# Proteins captured by neuron-targeted TurboID proximity labelling in adult mouse cortex, compared with non-transgenic control pull-downs

Adult mice expressed the biotin ligase TurboID in Camk2a-positive neurons, which in the cortex are mainly excitatory glutamatergic neurons. Streptavidin pull-downs from cortex therefore recover proteins biotinylated inside these neurons. The same pull-down from mice without TurboID gives the background of naturally biotinylated and non-specifically bound proteins.

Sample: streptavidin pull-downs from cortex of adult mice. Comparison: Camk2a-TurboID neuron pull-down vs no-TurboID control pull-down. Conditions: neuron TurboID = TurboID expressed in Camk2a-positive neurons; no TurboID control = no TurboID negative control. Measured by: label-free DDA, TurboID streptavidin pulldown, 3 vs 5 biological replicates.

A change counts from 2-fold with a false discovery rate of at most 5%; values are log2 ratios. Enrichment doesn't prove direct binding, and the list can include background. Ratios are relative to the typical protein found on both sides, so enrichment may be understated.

Of 1553 proteins compared, 70 were enriched.

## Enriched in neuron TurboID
• Ncam1 (Neural cell adhesion molecule 1)	+7.2, q=0.0005
• Mapt (Microtubule-associated protein tau)	+5.5, q=0.01
• Pebp1 (Phosphatidylethanolamine-binding protein 1)	+5.2, q=0.03
• Calb2 (Calretinin)	+5.1, q=0.04
• Dpysl4 (Dihydropyrimidinase-related protein 4)	+5.0, q=0.01
• Gprin1 (G protein-regulated inducer of neurite outgrowth 1)	+4.8, q=0.0008
• Cdc42 (Cell division control protein 42 homolog)	+4.8, q=0.01
• Acly (ATP-citrate synthase)	+4.7, q=0.01
• Crip2 (Cysteine-rich protein 2)	+4.5, q=0.03
• Pgam1 (Phosphoglycerate mutase 1)	+4.4, q=0.03
• Sncb (Beta-synuclein)	+4.1, q=0.01
• Cttn (Src substrate cortactin)	+4.0, q=0.02
• Dpysl5 (Dihydropyrimidinase-related protein 5)	+3.9, q=0.006
• Agfg1 (Arf-GAP domain and FG repeat-containing protein 1)	+3.8, q=6e-05
• Slc12a5 (Solute carrier family 12 member 5)	+3.8, q=0.03
• Dpysl3 (Dihydropyrimidinase-related protein 3)	+3.5, q=0.03
• Naca (Nascent polypeptide-associated complex subunit alpha, muscle-specific form)	+3.5, q=0.05
• Wasl (Actin nucleation-promoting factor WASL)	+3.5, q=0.03
• Snca (Alpha-synuclein)	+3.5, q=0.02
• Map6 (Microtubule-associated protein 6)	+3.4, q=6e-05
• Eps15l1 (Epidermal growth factor receptor substrate 15-like 1)	+3.3, q=0.02
• Yars1 (Tyrosine--tRNA ligase, cytoplasmic)	+3.2, q=0.01
• Map2 (Microtubule-associated protein 2)	+3.0, q=6e-05
• Coro1b (Coronin-1B)	+2.9, q=0.01
• Upf1 (Regulator of nonsense transcripts 1)	+2.9, q=0.01
• Psmc6 (26S proteasome regulatory subunit 10B)	+2.7, q=0.01
• Grk2/Grk3 (Beta-adrenergic receptor kinase 1)	+2.6, q=0.04
• Slc4a10 (Sodium-driven chloride bicarbonate exchanger)	+2.5, q=0.04
• Ap1m1 (AP-1 complex subunit mu-1)	+2.5, q=0.03
• Dctn4 (Dynactin subunit 4)	+2.5, q=0.01
• Efhd2 (EF-hand domain-containing protein D2)	+2.5, q=0.009
• Tfg (PB1 domain-containing protein)	+2.5, q=0.01
• Akap5 (A-kinase anchor protein 5)	+2.4, q=0.03
• Ubap2l (Ubiquitin-associated protein 2-like)	+2.4, q=0.03
• Psmc1 (26S proteasome regulatory subunit 4)	+2.3, q=0.02
• Cep170 (Centrosomal protein of 170 kDa)	+2.3, q=0.05
• Ap3s2 (AP-3 complex subunit sigma-2)	+2.2, q=0.03
• Dmtn (Dematin)	+2.1, q=0.01
• Inpp1 (Inositol polyphosphate 1-phosphatase)	+2.1, q=0.05
• Rpl24 (Large ribosomal subunit protein eL24)	+2.1, q=0.01
• Dlgap4 (Disks large-associated protein 4)	+2.0, q=0.01
• Camkk2 (Calcium/calmodulin-dependent protein kinase kinase 2)	+2.0, q=0.03
• Rars1 (Arginine--tRNA ligase, cytoplasmic)	+1.9, q=0.03
• Eif3c (Eukaryotic translation initiation factor 3 subunit C)	+1.9, q=0.03
• Rpl4 (Large ribosomal subunit protein uL4)	+1.9, q=0.04
• Ryr2 (Ryanodine receptor 2)	+1.9, q=0.04
• Ssb (Lupus La protein homolog)	+1.9, q=0.04
• Psmd2 (26S proteasome non-ATPase regulatory subunit 2)	+1.8, q=0.04
• Rnmt (mRNA cap guanine-N(7) methyltransferase)	+1.7, q=0.03
• Pabpc1 (Polyadenylate-binding protein 1)	+1.6, q=0.02
• Gspt1 (Eukaryotic peptide chain release factor GTP-binding subunit ERF3A)	+1.6, q=0.03
• Septin6 (Septin-6)	+1.6, q=0.05
• Rap1gap2 (Rap1 GTPase-activating protein 2)	+1.5, q=0.04
• Map1a (Microtubule-associated protein 1A)	+1.5, q=0.01
• Map4 (Microtubule-associated protein 4)	+1.5, q=0.02
• Agl (Glycogen debranching enzyme)	+1.4, q=0.04
• Pip4k2a (Phosphatidylinositol 5-phosphate 4-kinase type-2 alpha)	+1.4, q=0.04
• Mark2 (Serine/threonine-protein kinase MARK2)	+1.4, q=0.03
• C2cd2l (Phospholipid transfer protein C2CD2L)	+1.4, q=0.03
• Myef2 (Myelin expression factor 2)	+1.3, q=0.04
• Prkaca (cAMP-dependent protein kinase catalytic subunit alpha)	+1.3, q=0.04
• Kctd16 (BTB/POZ domain-containing protein KCTD16)	+1.2, q=0.05
• Lypla2 (Acyl-protein thioesterase 2)	+1.2, q=0.03
• Ube2d2/Ube2d3/Ube2d1 (Ubiquitin-conjugating enzyme E2 D2)	+1.2, q=0.04
• Eef1d (Elongation factor 1-delta)	+1.1, q=0.04

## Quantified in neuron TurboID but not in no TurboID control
• Mlf2 (Myeloid leukemia factor 2)	3/3 replicates
• Mbd4 (Methyl-CpG-binding domain protein 4)	3/3 replicates
• Ppp1r12a (Protein phosphatase 1 regulatory subunit 12A)	3/3 replicates
• Metap2 (Methionine aminopeptidase 2)	3/3 replicates
• Ppp1r2 (Protein phosphatase inhibitor 2)	3/3 replicates

Neuronal cytoskeletal and axonal proteins dominate: tau, Map2, Map6, the collapsin response mediator proteins Dpysl3, Dpysl4 and Dpysl5, and alpha- and beta-synuclein, along with the neuron-specific chloride transporter KCC2 (Slc12a5). Calretinin is strongly enriched even though in cortex it is usually associated with interneurons, so the labelled population may not be purely excitatory.